stag1a – Cohesin subunit SA, Danio rerio

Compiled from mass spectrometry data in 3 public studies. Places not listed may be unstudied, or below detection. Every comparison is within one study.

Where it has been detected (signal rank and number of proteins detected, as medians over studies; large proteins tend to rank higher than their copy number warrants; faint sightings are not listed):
* embryo — #1300 of 7700 (1 study)
* larva — #2300 of 6000 (1 study)

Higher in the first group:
* day 14 (stationary phase) vs day 8 (exponential phase) — zebrafish PAC2 embryonic cell line cultured cells — 2-fold (n=4)
* day 28 (late stationary phase) vs day 4 (early exponential phase) — zebrafish PAC2 embryonic cell line cultured cells — 3.5-fold (n=3)
* day 18 (early stationary phase) vs day 7 (mid-exponential phase) — zebrafish PAC2 embryonic cell line cultured cells — 2.8-fold (n=3)